## Proteasome subunit alpha type (PSMA3) in Sus scrofa

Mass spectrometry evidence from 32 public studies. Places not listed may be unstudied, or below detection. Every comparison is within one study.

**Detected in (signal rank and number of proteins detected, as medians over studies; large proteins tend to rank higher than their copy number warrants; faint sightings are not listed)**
* fermented sausage (Sus scrofa with Lactococcus lactis) | #160 of 1900 (1 study)
* oocytes | #170 of 1700 (1 study)
* pancreatic ductal organoids | #460 of 8300 (1 study)
* stomach pylorus | #320 of 3000 (1 study)
* IPEC-J2 cells (Sus scrofa with Salmonella enterica) | #260 of 2100 (1 study)
* IPEC-J2 cells | #270 of 2000 (1 study)
* endometrium | #450 of 5100 (1 study)
* sperm | #320 of 1800 (1 study)
* peripheral blood mononuclear cells | #410 of 2800 (1 study)
* ileum | #450 of 3300 (1 study)
* lung | #540 of 4600 (1 study)
* pancreas | #650 of 6500 (2 studies, 630 to 680)
* jejunum | #490 of 3500 (1 study)
* left atrium | #620 of 5200 (1 study)
* duodenum | #510 of 3500 (1 study)
* pituitary gland | #760 of 6400 (1 study)
* lung upper lobe | #530 of 2900 (1 study)
* right atrium | #710 of 5200 (1 study)
* lung lower lobe | #570 of 3200 (1 study)
* airway leukocytes | #510 of 2400 (1 study)
* left ventricle | #770 of 5000 (1 study)
* cerebral cortex | #740 of 4600 (1 study)
* artery | #510 of 2100 (1 study)
* liver | #700 of 3700 (2 studies, 580 to 820)
* right ventricle | #820 of 5000 (1 study)
* sperm | #480 of 1700 (1 study)
* lung | #570 of 2400 (1 study)
* skeletal muscle | #650 of 3000 (1 study)
* caudate nucleus | #870 of 5100 (1 study)
* jejunum | #450 of 1300 (1 study)
* jejunum (Sus scrofa domesticus with Porcine epidemic diarrhea virus) | #450 of 1300 (1 study)
* kidney | #800 of 3300 (1 study)
* heart left ventricle | #710 of 2400 (2 studies, 680 to 740)
* heart | #720 of 2400 (1 study)
* blood plasma | #520 of 1000 (1 study)
* longissimus dorsi muscle | #1200 of 5100 (1 study)
* distal colon | #960 of 3200 (1 study)
* proximal colon | #1100 of 3500 (1 study)
* glomerulus | #770 of 1400 (1 study)
* anterior pituitary cells | #1700 of 6400 (1 study)
* cecum | #1400 of 3500 (1 study)
* granulosa cells | #1500 of 3700 (2 studies, 1300 to 1600)
* breast | #1200 of 2200 (1 study)
* stomach fundus | #1400 of 2400 (1 study)

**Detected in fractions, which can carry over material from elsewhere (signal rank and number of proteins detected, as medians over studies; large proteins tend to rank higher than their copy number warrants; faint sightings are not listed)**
* artery, decellularized extracellular matrix | #570 of 2400 (1 study)

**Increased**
* longissimus dorsi muscle of large-body Lijiang pigs | 6 months vs 0 months old, large-body Lijiang pigs | 1.7x (n=3)
* longissimus dorsi muscle of small-body Lijiang pigs | 6 months vs 0 months old, small-body Lijiang pigs | 1.8x (n=3)